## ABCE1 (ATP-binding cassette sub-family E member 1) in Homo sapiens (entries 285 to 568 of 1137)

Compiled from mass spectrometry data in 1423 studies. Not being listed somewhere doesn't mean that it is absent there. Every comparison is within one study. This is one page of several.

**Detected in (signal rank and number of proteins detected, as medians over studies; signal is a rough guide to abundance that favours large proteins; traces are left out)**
• Huh7 cells (Homo sapiens with SARS coronavirus) — rank 770 of 6500 (1 study)
• lung adenocarcinoma cells — rank 720 of 5600 (3 studies, 560 to 2000)
• bone marrow reticulocytes — rank 400 of 1700 (1 study)
• neural stem cells — rank 880 of 8400 (2 studies, 800 to 970)
• HPDE cells — rank 490 of 2500 (1 study)
• SU.86.86 cells — rank 860 of 7900 (1 study)
• iPSC-derived cardiac cells — rank 800 of 6800 (1 study)
• NUGC-4 cells — rank 470 of 2300 (1 study)
• U251 cells — rank 720 of 5400 (3 studies, 500 to 1100)
• WM239A cells — rank 830 of 7200 (1 study)
• KMS-34 cells — rank 670 of 4700 (1 study)
• ACHN cells — rank 580 of 3400 (1 study)
• myoblasts — rank 510 of 2700 (2 studies, 360 to 660)
• reticulocytes — rank 340 of 1200 (1 study)
• BE(2)-C cells — rank 730 of 5400 (2 studies, 560 to 900)
• DAOY cells — rank 760 of 5900 (2 studies, 700 to 830)
• mammary epithelial and breast cancer cell lines — rank 650 of 4300 (1 study)
• peripheral blood leukocytes — rank 630 of 4100 (1 study)
• RD cells — rank 880 of 7700 (2 studies)
• HEK293T cells (Homo sapiens with Severe acute respiratory syndrome coronavirus 2) — rank 730 of 5200 (1 study)
• intestinal epithelial cell monolayers — rank 740 of 5500 (1 study)
• testis — rank 630 of 3900 (2 studies, 490 to 770)
• iPSC-derived neural cells — rank 920 of 8300 (1 study)
• COR-L24 cells — rank 930 of 8500 (1 study)
• AsPC-1 cells — rank 640 of 4000 (3 studies, 380 to 820)
• trophectoderm stem cells — rank 560 of 3000 (1 study)
• MUTZ-3 cells — rank 660 of 4200 (1 study)
• astrocytes — rank 640 of 4000 (3 studies, 610 to 970)
• C-28/I2 cells — rank 630 of 3800 (1 study)
• NB1 cells — rank 940 of 8300 (2 studies, 800 to 1100)
• D283 Med cells — rank 1000 of 9600 (1 study)
• LN-18 cells — rank 490 of 2300 (1 study)
• Hs68 cells — rank 350 of 1200 (1 study)
• NUGC cells — rank 490 of 2200 (1 study)
• ChiPS4 cells — rank 640 of 3900 (1 study)
• 22Rv1 cells — rank 740 of 5100 (9 studies, middle half 600 to 870)
• SK-N-BE(2)-C cells — rank 710 of 4700 (1 study)
• Caco-2 cells — rank 700 of 4500 (7 studies, 370 to 1500)
• HPNE cells — rank 740 of 4900 (1 study)
• organotypic epidermis — rank 860 of 6700 (1 study)
• JSQ-3 cells — rank 600 of 3300 (1 study)
• LN-229 cells — rank 470 of 2000 (2 studies, 360 to 580)
• CD34+ bone marrow cells — rank 680 of 4100 (1 study)
• RPTEC/TERT1 cells — rank 620 of 3300 (2 studies, 550 to 690)
• QBI-293 cells — rank 900 of 7000 (1 study)
• MCF-7 cells — rank 710 of 4400 (34 studies, middle half 600 to 960)
• leukemic stem/progenitor cells — rank 950 of 7800 (1 study)
• Calu-3 cells — rank 930 of 7400 (2 studies, 630 to 1200)
• NT2-D1 cells — rank 750 of 4800 (1 study)
• brain endothelial cells — rank 990 of 8500 (1 study)
• HUVEC — rank 840 of 6000 (7 studies, 250 to 1100)
• HD-MB03 cells — rank 710 of 4300 (2 studies, 530 to 890)
• MNT-1 cells — rank 820 of 5800 (2 studies, 580 to 1100)
• RPMI-8226 cells — rank 760 of 4900 (3 studies, 690 to 760)
• retinal pigment epithelium — rank 920 of 7100 (1 study)
• HMEC-1 cells — rank 630 of 3300 (1 study)
• pancreatic neuroendocrine neoplasm — rank 910 of 7000 (1 study)
• UPMD2 cells — rank 620 of 3200 (1 study)
• KM12 cells — rank 810 of 5500 (2 studies, 420 to 1200)
• iPSC-derived neuronal cells — rank 960 of 7600 (1 study)
• mobilized peripheral blood CD34+ cells — rank 1000 of 8300 (1 study)
• SH-SY5Y cells — rank 930 of 7100 (15 studies, middle half 740 to 1100)
• memory T cells — rank 820 of 5500 (1 study)
• keratinocytes — rank 710 of 4100 (6 studies, 400 to 850)
• MM.1S cells — rank 830 of 5600 (8 studies, middle half 500 to 1000)
• fibroblasts (Homo sapiens with Human betaherpesvirus 5) — rank 920 of 6900 (1 study)
• SUIT-2 cells — rank 530 of 2300 (2 studies, 520 to 540)
• WaGa cells (Homo sapiens with Merkel cell polyomavirus) — rank 720 of 4200 (1 study)
• OSU-CLL cells — rank 320 of 840 (1 study)
• mesenchymal stem cells — rank 770 of 4800 (4 studies, 440 to 940)
• SCC61 cells — rank 640 of 3300 (1 study)
• KM12C cells — rank 920 of 6800 (1 study)
• ovarian tumor — rank 960 of 7300 (3 studies, 120 to 970)
• cholangiocytes — rank 980 of 7500 (1 study)
• valve interstitial cells — rank 990 of 7600 (1 study)
• KYSE-270 cells — rank 1000 of 8300 (1 study)
• HaCaT cells — rank 710 of 3900 (7 studies, 280 to 1100)
• microglia — rank 970 of 7200 (1 study)
• A2780 cells — rank 890 of 6100 (4 studies, 750 to 1200)
• H441 cells — rank 990 of 7600 (3 studies, 960 to 1300)
• SaOS-2 cells — rank 840 of 5400 (2 studies, 380 to 1300)
• MO3.13 cells — rank 490 of 1800 (4 studies, 320 to 1100)
• CD3+ T cells — rank 640 of 3100 (1 study)
• C-33 A cells — rank 420 of 1400 (1 study)
• iPSC-derived midbrain progenitor cells — rank 940 of 6700 (1 study)
• KGN cells — rank 740 of 4100 (3 studies, 720 to 1600)
• ALL-SIL cells — rank 660 of 3300 (1 study)
• Huh7 xenograft tumor (Homo sapiens with Mus musculus) — rank 770 of 4400 (1 study)
• A375R cells — rank 870 of 5600 (1 study)
• Burkitt lymphoma tumor — rank 810 of 4900 (1 study)
• myoblasts (Homo sapiens with Zika virus) — rank 670 of 3300 (1 study)
• U-87 MG cells — rank 840 of 5200 (4 studies, 420 to 980)
• H1299 cells — rank 1000 of 7300 (3 studies, 860 to 1400)
• HFF-1 cells (Homo sapiens with Human betaherpesvirus 5) — rank 830 of 5100 (1 study)
• peripheral blood leukemia cells — rank 880 of 5600 (3 studies, 760 to 1100)
• KARPAS-45 cells — rank 680 of 3400 (1 study)
• MOLM-13 cells — rank 820 of 4800 (4 studies, 500 to 1400)
• cortical organoids — rank 820 of 4900 (4 studies, 630 to 1800)
• WI-38 cells — rank 590 of 2500 (1 study)
• 2102Ep cells — rank 670 of 3200 (1 study)
• kidney tubules — rank 830 of 5000 (1 study)
• astrocytes (Homo sapiens with Severe acute respiratory syndrome coronavirus 2) — rank 880 of 5600 (1 study)
• Caki-1 cells — rank 560 of 2200 (3 studies, 480 to 600)
• epidermis of skin equivalent — rank 720 of 3700 (1 study)
• UPMM3 cells — rank 670 of 3200 (1 study)
• iPSC-derived astrocytes — rank 980 of 6800 (4 studies, 870 to 1500)
• pancreatic stellate cells — rank 610 of 2600 (2 studies, 550 to 670)
• cartilage chondrocytes — rank 660 of 3100 (1 study)
• kidney endothelial cells — rank 1100 of 8500 (1 study)
• CD4+ T cells — rank 860 of 5200 (4 studies, 720 to 1600)
• skin fibroblasts — rank 760 of 4100 (9 studies, middle half 670 to 940)
• LNCaP cells — rank 840 of 5000 (8 studies, middle half 660 to 930)
• MKL-1 cells (Homo sapiens with Merkel cell polyomavirus) — rank 750 of 3900 (1 study)
• AC16 cells — rank 960 of 6500 (2 studies, 940 to 980)
• skin organoid epidermis — rank 1000 of 7100 (1 study)
• Merkel cell carcinoma xenograft tumor (Homo sapiens with Mus musculus) — rank 1200 of 11000 (1 study)
• activated CD4+ T cells — rank 700 of 3400 (1 study)
• exocrine pancreas — rank 920 of 5800 (2 studies, 750 to 1100)
• pluripotent stem cells — rank 910 of 5600 (1 study)
• blood — rank 700 of 3400 (1 study)
• synovial fibroblasts — rank 930 of 6000 (1 study)
• prostate cancer cells — rank 1000 of 7100 (3 studies, 590 to 1800)
• cerebral organoids — rank 920 of 5700 (8 studies, middle half 760 to 1100)
• AGS cells — rank 880 of 5300 (3 studies, 860 to 1100)
• lung endothelial cells — rank 1100 of 8500 (1 study)
• UPMM2 cells — rank 670 of 3000 (1 study)
• pleura — rank 920 of 5500 (1 study)
• H4 cells — rank 880 of 5100 (1 study)
• peripheral blood mononuclear cells — rank 950 of 5900 (5 studies, 570 to 1400)
• iPSC-derived neurons — rank 1000 of 6800 (6 studies, 580 to 1900)
• iPSC-derived podocytes — rank 720 of 3400 (1 study)
• cancer-associated fibroblasts — rank 1000 of 6700 (2 studies, 590 to 1400)
• NCI-H838 cells — rank 700 of 3100 (1 study)
• iPSC-derived myoblasts — rank 950 of 5700 (1 study)
• bronchial epithelial cells (Homo sapiens with Severe acute respiratory syndrome coronavirus 2) — rank 920 of 5400 (1 study)
• cytotrophoblast progenitor cells — rank 680 of 2900 (1 study)
• H460 cells — rank 870 of 4800 (2 studies, 490 to 1300)
• differentiated neural progenitor cells — rank 980 of 5900 (1 study)
• PNT1A cells — rank 920 of 5300 (1 study)
• pancreatic cancer cells — rank 1000 of 6300 (3 studies, 680 to 1100)
• proximal tubular epithelial cells — rank 1000 of 6400 (1 study)
• Expi293F cells — rank 740 of 3400 (1 study)
• EGI-1 cells — rank 980 of 5800 (1 study)
• melanoma — rank 1100 of 7300 (3 studies, 930 to 1700)
• HFE cells — rank 530 of 1700 (1 study)
• HSB-2 cells — rank 740 of 3300 (1 study)
• ES-2 cells — rank 900 of 4800 (1 study)
• skin-derived mast cells — rank 830 of 4100 (1 study)
• SK-MEL-28 cells — rank 1100 of 7000 (2 studies, 730 to 1400)
• A549-ACE2 cells (Homo sapiens with Severe acute respiratory syndrome-related coronavirus) — rank 980 of 5700 (1 study)
• cardiac endothelial cells — rank 1200 of 8400 (1 study)
• bone marrow plasma cells — rank 920 of 4900 (2 studies, 600 to 1200)
• BT-20 cells — rank 1000 of 6000 (2 studies, 910 to 1100)
• bronchial epithelial cells (Homo sapiens with Severe acute respiratory syndrome-related coronavirus) — rank 970 of 5400 (1 study)
• BxPC-3 cells — rank 760 of 3300 (3 studies, 480 to 770)
• jejunal enteroids — rank 1100 of 6700 (1 study)
• AMO-1 cells — rank 830 of 3900 (2 studies, 550 to 1100)
• SK-OV-3 cells — rank 870 of 4400 (4 studies, 810 to 1400)
• BEAS-2B cells — rank 670 of 2500 (3 studies, 480 to 1500)
• tumor — rank 1000 of 6200 (1 study)
• endothelial colony forming cells — rank 1200 of 8300 (1 study)
• induced neurons — rank 1000 of 5900 (5 studies, 810 to 1800)
• limbal epithelial stem cells — rank 860 of 4100 (1 study)
• T cells — rank 820 of 3700 (7 studies, 230 to 1800)
• triple-negative breast cancer cells — rank 640 of 2300 (1 study)
• HPAC cells — rank 660 of 2400 (3 studies, 480 to 710)
• NIH:OVCAR-3 cells — rank 950 of 4900 (1 study)
• Hep3B2.1-7 cells — rank 1100 of 6600 (1 study)
• MCF7-TR cells — rank 490 of 1300 (1 study)
• trophoblast stem cells — rank 990 of 5200 (2 studies, 620 to 1400)
• LP-1 cells — rank 1200 of 8100 (1 study)
• OPM-2 cells — rank 1200 of 8100 (1 study)
• Capan-2 cells — rank 680 of 2400 (3 studies, 660 to 1100)
• ARPE-19 cells — rank 1100 of 6600 (2 studies, 1000 to 1200)
• GAMG cells — rank 1200 of 7000 (2 studies, 580 to 1700)
• PeTa cells — rank 840 of 3700 (1 study)
• colorectal cancer organoids — rank 1100 of 6200 (3 studies, 480 to 1100)
• blood platelets — rank 850 of 3700 (2 studies, 640 to 1100)
• blastocyst — rank 1100 of 5800 (1 study)
• PL45 cells — rank 700 of 2500 (1 study)
• Tig120 fibroblasts — rank 830 of 3500 (1 study)
• prefrontal cortex — rank 1300 of 8500 (1 study)
• SQ20B cells — rank 800 of 3200 (1 study)
• iPSC-derived endothelial cells — rank 1200 of 6700 (1 study)
• LS174T cells — rank 970 of 4700 (2 studies, 690 to 1300)
• coronary artery endothelial cells — rank 890 of 3900 (4 studies, 680 to 1000)
• SUIT-2.028 cells — rank 590 of 1700 (1 study)
• T47D cells — rank 930 of 4300 (8 studies, middle half 610 to 1100)
• HCC1937 cells — rank 910 of 4100 (1 study)
• synovial membrane — rank 1200 of 7000 (1 study)
• ABC-1 cells — rank 820 of 3300 (1 study)
• K029A cells — rank 1200 of 6600 (1 study)
• SK-N-SH cells (Homo sapiens with Japanese encephalitis virus) — rank 810 of 3200 (1 study)
• Hs 766T cells — rank 700 of 2400 (2 studies, 670 to 730)
• IMR-32 cells — rank 810 of 3200 (1 study)
• CD8+ CAR-T cells — rank 1200 of 6400 (1 study)
• WM-266-4 cells — rank 720 of 2500 (1 study)
• IGROV1 cells — rank 1000 of 5200 (1 study)
• MD55A3 cells — rank 1300 of 7700 (1 study)
• hepatic stellate cells — rank 1200 of 6400 (1 study)
• induced regulatory T cells — rank 860 of 3500 (1 study)
• liver endothelial cells — rank 1300 of 8400 (1 study)
• hematopoietic stem cells — rank 860 of 3500 (1 study)
• NLF cells — rank 880 of 3600 (1 study)
• THP-1 cells (Homo sapiens with Mycobacterium marinum) — rank 810 of 3100 (1 study)
• 2-cell embryo — rank 1100 of 6100 (1 study)
• SK-N-SH cells (Homo sapiens with West Nile virus) — rank 840 of 3200 (1 study)
• iPSC-derived dopaminergic neurons — rank 1400 of 8800 (1 study)
• breast tumor — rank 950 of 4100 (7 studies, 790 to 1700)
• H1944 cells — rank 770 of 2700 (1 study)
• OVCAR-3 cells — rank 1300 of 7300 (3 studies, 810 to 2500)
• RMG-1 cells — rank 750 of 2500 (1 study)
• OE33 cells — rank 1000 of 4600 (2 studies, 720 to 1300)
• AML blasts — rank 1100 of 5800 (2 studies, 1000 to 1300)
• pancreatic duct-like organoids — rank 1100 of 5200 (2 studies, 680 to 1500)
• bronchial epithelial cells — rank 900 of 3600 (2 studies, 870 to 940)
• 451Lu cells — rank 950 of 4000 (1 study)
• blood outgrowth endothelial cells — rank 1400 of 8300 (1 study)
• iPSC-derived cortical neurons — rank 1100 of 5500 (2 studies, 950 to 1300)
• MDA-MB-415 cells — rank 960 of 4000 (1 study)
• thymus — rank 840 of 3100 (1 study)
• conventional CD4+ T cells — rank 830 of 3000 (1 study)
• iPSC-derived cardiomyocyte differentiation culture — rank 1000 of 4400 (1 study)
• articular chondrocytes — rank 1300 of 7200 (1 study)
• naive B cells — rank 870 of 3300 (2 studies, 830 to 920)
• JHOC-5 cells — rank 1300 of 6900 (2 studies, 1100 to 1500)
• astrocytes (Homo sapiens with Human immunodeficiency virus 1 with Severe acute respiratory syndrome coronavirus 2) — rank 1100 of 5600 (1 study)
• HPAF-II cells — rank 940 of 3800 (2 studies, 800 to 1100)
• bone marrow mesenchymal progenitor cells — rank 900 of 3500 (1 study)
• HEK293A cells — rank 1000 of 4400 (1 study)
• colorectal tumor — rank 980 of 4000 (5 studies, 810 to 2300)
• bone marrow mesenchymal stromal cells — rank 1100 of 4800 (2 studies, 780 to 1400)
• kidney tubulointerstitium — rank 1300 of 6800 (1 study)
• dental pulp stem cells — rank 1000 of 4400 (1 study)
• SK-HEP-1 cells — rank 940 of 3600 (1 study)
• LX-2 cells — rank 1300 of 7300 (2 studies, 1100 to 1500)
• H4 neuroglioma cells — rank 920 of 3500 (1 study)
• foreskin fibroblasts — rank 850 of 3000 (3 studies, 580 to 1200)
• SF188 cells — rank 820 of 2800 (1 study)
• peripheral blood AML blasts — rank 1200 of 5500 (1 study)
• gingival fibroblasts (Homo sapiens with Human alphaherpesvirus 1) — rank 1100 of 5200 (1 study)
• CFPAC-1 cells — rank 730 of 2200 (2 studies, 690 to 780)
• aortic smooth muscle cells — rank 1100 of 5300 (1 study)
• HepG2 cells — rank 1200 of 5800 (21 studies, middle half 820 to 1300)
• regulatory T cells — rank 880 of 3100 (1 study)
• SK-N-SH cells — rank 910 of 3300 (1 study)
• RT-112 cells — rank 800 of 2600 (2 studies, 410 to 1200)
• neural stem cell spheroids — rank 820 of 2600 (1 study)
• podocytes — rank 820 of 2700 (2 studies, 750 to 890)
• CD4+ CAR-T cells — rank 1100 of 5100 (1 study)
• myospheres — rank 790 of 2500 (1 study)
• adrenal medulla — rank 790 of 2400 (1 study)
• medulloblastoma — rank 1400 of 7700 (2 studies, 940 to 1900)
• iPSC-derived cardiomyocytes — rank 1100 of 4600 (8 studies, middle half 920 to 1600)
• ACH-3P cells — rank 820 of 2600 (1 study)
• NBL-S cells — rank 1000 of 3900 (1 study)
• HFF-1 cells — rank 1100 of 4700 (4 studies, 830 to 1400)
• T24 cells — rank 1100 of 4400 (4 studies, 300 to 1600)
• pancreas — rank 970 of 3600 (6 studies, 700 to 1900)
• BT12 cells — rank 790 of 2400 (1 study)
• BJ fibroblasts — rank 820 of 2500 (1 study)
• HGEK-16 gingival keratinocytes (Homo sapiens with Aggregatibacter aphrophilus with Aggregatibacter actinomycetemcomitans) — rank 950 of 3300 (1 study)
• lung — rank 1100 of 4700 (7 studies, 580 to 2100)
• SK-MEL-239 cells — rank 1100 of 4700 (1 study)
• NCI-H660 cells — rank 1600 of 9500 (1 study)
• olfactory neuroepithelial cells — rank 900 of 2900 (1 study)
• intrahepatic cholangiocarcinoma cell lines — rank 860 of 2700 (1 study)
• PANC-1 and stellate cell co-culture — rank 780 of 2200 (1 study)
• bone marrow leukemic blasts — rank 790 of 2200 (1 study)
• pancreatic ductal adenocarcinoma cells — rank 650 of 1400 (1 study)
• OMM2.5 cells — rank 990 of 3400 (1 study)
• SNU-387 cells — rank 1400 of 6300 (2 studies, 1200 to 1600)
• pancreatic tumor — rank 1200 of 5100 (4 studies, 1000 to 1700)
• naive pluripotent stem cells — rank 1100 of 4300 (1 study)
• coronary artery smooth muscle cells — rank 1000 of 3600 (2 studies, 1000 to 1100)
• colon organoids — rank 1000 of 3300 (3 studies, 590 to 1100)
• HGEK-16 gingival keratinocytes — rank 970 of 3100 (1 study)
• soleus muscle — rank 1200 of 4700 (2 studies, 780 to 1600)
• choroid plexus organoids — rank 1400 of 6300 (1 study)
• pluripotent stem cell-derived neurons — rank 1100 of 4100 (1 study)
• pancreatic stroma — rank 790 of 2000 (1 study)
• CHP-212 cells — rank 770 of 1900 (1 study)
• esophagus — rank 1000 of 3400 (5 studies, 740 to 1100)
• lung tumor — rank 1200 of 4700 (5 studies, 740 to 2000)